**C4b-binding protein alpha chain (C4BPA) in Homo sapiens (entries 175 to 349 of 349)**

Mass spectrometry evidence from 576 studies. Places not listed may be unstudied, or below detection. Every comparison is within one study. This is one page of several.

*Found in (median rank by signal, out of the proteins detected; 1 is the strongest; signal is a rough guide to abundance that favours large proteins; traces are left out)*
• seminal vesicle | no. 1200 of 1800 (1 study)
• kidney tubules | no. 2100 of 5000 (1 study)
• peripheral blood mononuclear cells | no. 2500 of 6500 (2 studies, 2300 to 2600)
• intestine | no. 1400 of 2200 (1 study)
• white matter | no. 2600 of 6900 (1 study)
• soleus muscle | no. 2200 of 4700 (2 studies, 1700 to 2700)
• colorectal adenoma | no. 2300 of 5200 (2 studies, 2000 to 2600)
• vertebra bone marrow | no. 2300 of 5400 (1 study)
• monocyte-derived mature dendritic cells (Homo sapiens with Human alphaherpesvirus 2) | no. 2000 of 3900 (1 study)
• dorsolateral prefrontal cortex | no. 1700 of 2800 (1 study)
• keratinocytes | no. 2000 of 3800 (1 study)
• K562 cells | no. 2900 of 7500 (5 studies, 1300 to 5000)
• induced regulatory T cells | no. 2000 of 3500 (1 study)
• mature monocyte-derived dendritic cells (Homo sapiens with human herpesvirus 2) | no. 2100 of 3800 (1 study)
• hippocampus | no. 2300 of 4700 (2 studies, 2100 to 2600)
• interventricular septum | no. 2600 of 5400 (1 study)
• olfactory bulb | no. 2000 of 3300 (1 study)
• frontal cortex | no. 2300 of 4100 (3 studies, 560 to 3200)
• placental villi | no. 2000 of 3200 (1 study)
• rectal cancer | no. 2300 of 4000 (1 study)
• T cells | no. 2000 of 3000 (1 study)
• brainstem | no. 2300 of 4000 (1 study)
• jejunal mucosa | no. 3000 of 6400 (1 study)
• placental villi (Homo sapiens with Zika virus) | no. 2200 of 3200 (1 study)
• K029A cells | no. 3100 of 6600 (1 study)
• activated CD4+ T cells | no. 2300 of 3400 (1 study)
• HCCLM3 cells | no. 3000 of 5800 (1 study)
• substantia nigra | no. 2800 of 5200 (1 study)
• VL-17A cells | no. 3100 of 6100 (1 study)
• pelvis bone marrow | no. 3000 of 5500 (1 study)
• brain | no. 3100 of 5700 (2 studies, 2600 to 3600)
• cerebral cortex | no. 3300 of 6200 (2 studies, 2200 to 4300)
• Huh7 cells | no. 4000 of 8600 (2 studies, 2600 to 5400)
• blood platelets | no. 2800 of 4100 (1 study)
• HepG2 cells | no. 4100 of 7800 (11 studies, middle half 2700 to 4900)
• placenta barrier model | no. 3900 of 7000 (1 study)
• AML cells | no. 4100 of 6000 (1 study)
• mesenchymal stem cells | no. 4800 of 7500 (1 study)
• prefrontal cortex | no. 5400 of 8500 (1 study)

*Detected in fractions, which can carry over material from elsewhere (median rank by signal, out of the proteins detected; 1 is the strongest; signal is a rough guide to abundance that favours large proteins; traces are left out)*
• blood serum, pH 11 detergent phase fraction | no. 5 of 160 (1 study)
• blood serum, IgA1 immune complex fraction | no. 3 of 45 (1 study)
• blood serum, pH 7 detergent phase fraction | no. 6 of 170 (1 study)
• blood plasma, extracellular vesicles (Homo sapiens with Mycobacterium tuberculosis) | no. 6 of 140 (1 study)
• blood plasma, extracellular vesicles | no. 17 of 730 (17 studies, middle half 11 to 32)
• blood serum, extracellular vesicles | no. 16 of 580 (2 studies, 5 to 28)
• bone marrow, extracellular vesicles | no. 29 of 950 (1 study)
• ascites, extracellular vesicles | no. 43 of 1600 (2 studies, 27 to 59)
• blood plasma, extracellular vesicles (Homo sapiens with Leishmania infantum) | no. 21 of 300 (1 study)
• blood serum, extracellular vesicles (Homo sapiens with Mycobacterium tuberculosis) | no. 24 of 390 (1 study)
• blood serum, depleted of abundant proteins | no. 32 of 500 (14 studies, middle half 27 to 45)
• blood plasma, depleted of abundant proteins | no. 32 of 460 (38 studies, middle half 20 to 42)
• ascites, depleted of abundant proteins | no. 33 of 420 (1 study)
• leukocyte- and platelet-rich fibrin, culture medium | no. 52 of 900 (1 study)
• cerebrospinal fluid, extracellular vesicles | no. 63 of 1300 (1 study)
• ascites, soluble fraction | no. 35 of 380 (1 study)
• blood plasma, depleted of abundant proteins (Homo sapiens with Salmonella enterica) | no. 34 of 350 (1 study)
• aorta, heparin cation exchange peak | no. 83 of 1900 (1 study)
• pericardial fluid, depleted of abundant proteins | no. 47 of 380 (1 study)
• breast adipose tissue, extracellular vesicles | no. 130 of 2300 (1 study)
• hemodialysis filter membrane eluate, eluate | no. 88 of 1000 (1 study)
• milk, extracellular vesicles | no. 37 of 140 (1 study)
• cerebral cortex, microvessels | no. 260 of 6100 (1 study)
• dental calculus, insoluble fraction (microbial community with Homo sapiens) | no. 59 of 290 (1 study)
• aorta, anion exchange late peak | no. 130 of 1200 (1 study)
• blood plasma, perchloric acid-soluble fraction | no. 97 of 660 (1 study)
• blood plasma, extracellular vesicles (Mus musculus with Homo sapiens with Plasmodium vivax) | no. 64 of 250 (1 study)
• cerebrospinal fluid, depleted of abundant proteins | no. 160 of 1500 (2 studies, 130 to 190)
• skin, cellular extract | no. 160 of 1500 (1 study)
• aortic valve, core matrisome extract | no. 130 of 740 (1 study)
• Caco-2 cells, culture medium | no. 240 of 2200 (1 study)
• dermis, salt-extractable matrix | no. 130 of 640 (1 study)
• kidney machine perfusate, depleted of abundant proteins | no. 130 of 600 (1 study)
• appendix, lysosome-enriched fraction | no. 260 of 2100 (1 study)
• platelets, secretome | no. 260 of 1900 (1 study)
• lung, insoluble fraction | no. 220 of 1400 (1 study)
• liver, microsomes | no. 380 of 3800 (1 study)
• angular gyrus, sarkosyl-insoluble fraction | no. 400 of 4000 (1 study)
• aorta, anion exchange early peak | no. 220 of 1200 (1 study)
• metastatic melanoma tissue, extracellular vesicles | no. 500 of 6000 (1 study)
• adipocytes, extracellular vesicles | no. 200 of 920 (1 study)
• saliva, extracellular vesicles | no. 200 of 900 (2 studies, 180 to 220)
• PLB-985 cells, extracellular vesicles (Homo sapiens with Aspergillus fumigatus) | no. 270 of 1500 (1 study)
• aorta, whole extract | no. 260 of 1200 (1 study)
• carotid atherosclerotic plaque, extracellular vesicles | no. 250 of 1100 (1 study)
• bronchoalveolar lavage fluid, depleted of abundant proteins | no. 360 of 1700 (1 study)
• brain microvessels, microvessels | no. 440 of 1600 (1 study)
• lung, soluble fraction | no. 520 of 2300 (1 study)
• mesenchymal stromal cells, extracellular vesicles | no. 530 of 2200 (1 study)
• HUVEC, culture medium | no. 640 of 3100 (1 study)
• plasma cells, cell surface | no. 690 of 3500 (1 study)
• liver, low-speed pellet | no. 700 of 3600 (1 study)
• lung, extracellular vesicles | no. 510 of 1800 (1 study)
• engineered vascular tissue, ECM-enriched extract (guanidine) | no. 1100 of 7800 (1 study)

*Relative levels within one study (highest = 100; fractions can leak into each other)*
• HCC1569 cells 100, BT-549 cells 13, HCC1937 cells 12, HCC1954 cells 10, down to LCC2 cells 8
• hepatocytes 100, Kupffer cells 12
• SK-MEL-1 cells 100, SK-MEL-3 cells 79, G-361 cells 44, RPMI-7951 cells 40, down to SH-4 cells 6
• Kasumi-10 cells 100, 697 cells 25, ALL-PO cells 16, KARPAS-45 cells 15, down to SEM cells 4
• skull 100, vertebra 56, pelvis 50
• white adipose tissue 100, stromal vascular fraction 28
• fractions of blood serum: IgA1 immune complex fraction 100, polymeric IgA1 fraction 4
• fractions of blood plasma: depleted of abundant proteins 100, whole 44, extracellular vesicles 34
• fractions of aorta: anion exchange late peak 100, anion exchange early peak 56, whole extract 32
• fractions of aorta: heparin cation exchange peak 100, anion exchange late peak 24, whole extract 13

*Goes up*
• term vs second trimester gestation [extracellular vesicles isolated from human amniotic fluid]: 11× (n=6)
• Crohn's disease affected area vs control [ascending colon biopsies from pediatric patients]: 4.7× (n=32)
• ulcerative colitis affected area vs control [ascending colon biopsies from pediatric patients]: 2.2× (n=30)
• alpha variant SARS-CoV-2 (3 days) vs not infected [human Calu-3 lung adenocarcinoma cells]: 1.5× (n=3)
• alpha variant SARS-CoV-2 (7 days) vs not infected [human Calu-3 lung adenocarcinoma cells]: 1.9× (n=3)
• 0.1% blood spike-in vs no blood [cerebrospinal fluid from human donors]: 3.4× (n=4)
• 1% blood spike-in vs no blood [cerebrospinal fluid from human donors]: 2.7× (n=4)
• subarachnoid hemorrhage vs control [cerebrospinal fluid from human patients]: 3.8× (n=4)
• colorectal cancer vs adenoma [colorectal carcinoma tissue vs colorectal adenoma tissue]: 1.6× (n=30)
• rosiglitazone vs solvent control [adipocytes differentiated in culture from stromal vascular fraction cells of human subcutaneous adipose tissue]: 3.8× (n=7)
• aneurysm tissue without thrombus vs control aorta [infrarenal abdominal aorta tissue from human adults]: 7× (n=5)
• iPSC-derived endothelial cells (day 21) vs undifferentiated iPSCs [human iPSC-derived endothelial cells vs human induced pluripotent stem cells]: quantified only in iEC (n=3)
• pitavastatin (24 h) vs DMSO, in BRAF-inhibitor resistant cells [human K029A melanoma cells]: 1.6× (n=3)
• imatinib-resistant ImR vs parental K562, both drug-free [human K562 chronic myeloid leukemia cells and their imatinib-resistant derivative ImR]: 2.7× (n=4)
• acinar cell carcinoma vs normal [formalin-fixed paraffin-embedded pancreas tissue from people]: 5.1× (n=9)
• pancreatic ductal adenocarcinoma vs normal [formalin-fixed paraffin-embedded pancreas tissue from people]: 7.4× (n=9)
• blood frozen at -80 °C for 21 days vs fresh, extruded vesicles [erythrocyte membrane vesicles extruded from ghosts of human donor erythrocytes]: quantified only in EMVs, frozen (n=3)
• blood frozen at -80 °C for 21 days vs fresh, ultracentrifuged vesicles [erythrocyte membrane vesicles from human donor erythrocytes, purified by ultracentrifugation on a citrate cushion]: quantified only in purified EMVs, frozen (n=3)
• 2 days after wounding vs 1 day after wounding [full-thickness skin biopsies from leg wounds of healthy older adults]: 2× (n=14)
• 7 days after wounding vs 1 day after wounding [full-thickness skin biopsies from leg wounds of healthy older adults]: 2.1× (n=14)
• CKD stage 5 vs healthy controls [urine of adult people]: 8.5× (n=6)
• CKD stage 5 vs CKD stage 1 [urine of adult people]: 7.8× (n=9)
• recipients 4 weeks after transplantation vs donors before transplantation [urine of people in living kidney transplantation]: 6.9× (n=23)
• reconditioning with whole blood vs decellularized [tissue-engineered human veins]: 4.9× (n=15)

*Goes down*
• adrenocortical tumour vs normal adrenal tissue [adrenal gland tissue from children]: 4.7× (n=32)
• 7 days storage vs immediate processing, citrate tube [large extracellular vesicles isolated from blood plasma of healthy adults]: 4.4× (n=3)
• gastric carcinoma after surgery vs healthy controls [low molecular weight protein fraction of human serum]: 3.2× (n=13)
• triple-negative breast tumor vs matched adjacent non-tumor tissue [surgically resected breast tissue from patients with triple-negative breast cancer]: 3.3× (n=9)
• 3D culture vs 2D culture [human C3A hepatocellular carcinoma cells]: 2.7× (n=3)
• development group (neonates and infants) vs children and adults [brain microvessels isolated from post-mortem human cortex]: 5.3× (n=10)
• 10 µM tebufenpyrad vs DMSO solvent control, 8 h [culture medium of differentiated human HepaRG cells]: 2.6× (n=3)
• 10 µM tebufenpyrad vs DMSO solvent control, 24 h [culture medium of differentiated human HepaRG cells]: 4.9× (n=3)
• acetaminophen vs DMSO vehicle [human HepG2 hepatoma cells]: 1.7× (n=3)
• PRMT6 knockout vs none, both in JMJD5 knockout cells [human HepG2 cells]: 1.6× (n=3)
• chronic BRAF-inhibitor resistant vs parental, both DMSO-treated [human K029A melanoma cells]: 15× (n=3)
• alcohol-related cirrhosis vs healthy liver [RIPA-soluble protein fraction of human liver tissue]: 1.7× (n=11)
• severe alcohol-related hepatitis vs healthy liver [RIPA-insoluble protein fraction of human liver tissue]: 2.4× (n=11)
• lung adenocarcinoma vs matched adjacent normal lung [surgically resected lung tissue from lung adenocarcinoma patients]: 1.5× (n=22)
• lung tumor vs normal tumor-adjacent tissue [lung tissue of non-small cell lung cancer patients]: 2× (n=25)
• formalin-fixed paraffin-embedded vs fresh frozen preservation [WHO grade I meningioma tumour tissue from patients]: 1.7× (n=8)
• abrocitinib 4 weeks vs before treatment, lesional skin [skin tape strips from adults with moderate-to-severe atopic dermatitis, abrocitinib arm]: 2.8× (n=11)
• 100 mM ethanol for 48 h vs untreated [human VL-17A cells (HepG2 derivative overexpressing alcohol dehydrogenase and CYP2E1)]: 1.7× (n=5)

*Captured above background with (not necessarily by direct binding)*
• streptolysin O pull-down vs GFP pull-down [pooled human plasma affinity-enriched on Strep-Tactin resin with a tagged bait]: 5.1× (n=3, technical repeats)
• streptolysin O pull-down vs GFP pull-down, 50% plasma [pooled human plasma affinity-enriched on Strep-Tactin resin with a tagged bait]: 13× (n=3, technical repeats)
• streptolysin O pull-down vs C5a peptidase pull-down, 50% plasma [pooled human plasma affinity-enriched on Strep-Tactin resin with a tagged bait]: 39× (n=3, technical repeats)
• streptolysin O pull-down vs GFP pull-down, undiluted plasma [pooled human plasma affinity-enriched on Strep-Tactin resin with a tagged bait]: 34× (n=3, technical repeats)
• streptolysin O pull-down vs C5a peptidase pull-down, undiluted plasma [pooled human plasma affinity-enriched on Strep-Tactin resin with a tagged bait]: 4.8× (n=3, technical repeats)
• streptolysin O pull-down vs GFP alone, undiluted plasma [Strep-Tactin pull-downs from pooled human blood plasma]: 6× (n=3, technical repeats)
• C5a peptidase pull-down vs GFP alone, undiluted plasma [Strep-Tactin pull-downs from pooled human blood plasma]: 2.3× (n=3, technical repeats)
• streptolysin O pull-down vs GFP alone, plasma diluted to 50% [Strep-Tactin pull-downs from pooled human blood plasma]: 3.1× (n=3, technical repeats)
• UV photo-crosslinked vs non-crosslinked [human serum proteins bound to EndoTAG-1 liposomes]: 2.6× (n=6, technical repeats)
• guanidine-extracted ECM-enriched fraction vs tissue lysis buffer soluble fraction [engineered vascular tissues (fibrin-based 3D hydrogels) from primary human aortic smooth muscle cells, deglycosylated]: 5.1× (n=7)

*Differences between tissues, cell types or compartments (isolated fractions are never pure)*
• anion exchange late peak vs protein extract [guanidine-HCl extracts of thoracic aortic aneurysm tissue from patients]: 2× higher (n=4)
• anion exchange early peak vs protein extract [guanidine-HCl extracts of thoracic aortic aneurysm tissue from patients]: 1.7× higher (n=3)
• anion exchange late peak vs early peak [guanidine-HCl extracts of thoracic aortic aneurysm tissue from patients]: 2× higher (n=3)
• heparin cation exchange peak vs protein extract [guanidine-HCl extracts of thoracic aortic aneurysm tissue from patients]: 7.5× higher (n=4)
• extracellular vesicles vs neat plasma [Homo sapiens blood plasma]: 14× higher (n=2, technical repeats)
• IgA1 immune complex fraction vs monomeric IgA1 fraction [Homo sapiens blood serum]: quantified only in IgA1 immune complexes (n=11)
• polymeric IgA1 fraction vs monomeric IgA1 fraction [Homo sapiens blood serum]: quantified only in polymeric IgA1 (n=9)
• density fraction 7 (mitochondria-enriched EVs) vs fraction 4 (endo-lysosomal-enriched EVs) [extracellular vesicles isolated by density gradient from postmortem brain tissue of individuals with Alzheimer's disease]: 2.5× higher (n=8)
• isolated cerebral vessels vs bulk cortical tissue [cortical brain tissue of healthy adult humans]: 17× higher (n=4)
• extracellular vesicles vs input CSF [Homo sapiens cerebrospinal fluid]: 20× higher (n=2, technical repeats)
• fibroblastic foci vs IPF alveoli [laser-capture microdissected formalin-fixed lung tissue from humans]: 3× higher (n=12)
• hepatic stellate cells vs hepatocytes [Homo sapiens]: quantified only in Hepatocytes (n=3)
• HepG2 cells vs PH5CH hepatocytes [Homo sapiens]: 3.1× higher (n=3)
• liver sinusoidal endothelial cells vs hepatocytes [Homo sapiens]: quantified only in Hepatocytes (n=3)
• stroma vs tumor epithelium [Homo sapiens]: 5.8× higher (n=15)
• red blood cells vs dermal interstitial fluid [Homo sapiens]: 570× lower (n=5)
• skull vs pelvis [Homo sapiens]: 2× higher (n=15)
• skull vs vertebra [Homo sapiens]: 1.8× higher (n=15)
• synovial fluid vs blood plasma [Homo sapiens]: 1.9× lower (n=9)
• whole adipose tissue vs stromal vascular fraction [Homo sapiens]: 3.8× higher (n=7)